== Vibrio parahaemolyticus Enolase (eno) ==

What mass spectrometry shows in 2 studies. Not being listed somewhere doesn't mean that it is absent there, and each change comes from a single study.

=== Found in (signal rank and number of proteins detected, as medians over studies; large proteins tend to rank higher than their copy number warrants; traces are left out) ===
* cultured cells; rank 3 of 2200 (1 study)
* biofilm; rank 3 of 1600 (1 study)

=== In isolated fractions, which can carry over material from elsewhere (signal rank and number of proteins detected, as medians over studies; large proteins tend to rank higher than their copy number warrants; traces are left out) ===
* cultured cells, culture medium; rank 76 of 790 (1 study)